# Neurospora crassa Epoxide hydrolase (NCU00350)

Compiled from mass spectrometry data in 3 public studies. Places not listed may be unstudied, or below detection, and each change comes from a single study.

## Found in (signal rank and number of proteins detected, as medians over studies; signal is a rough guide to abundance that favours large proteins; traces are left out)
- mycelium; #620 of 3600 (1 study)
- cultured cells; #580 of 3200 (2 studies, 580 to 590)
- conidia; #940 of 3600 (1 study)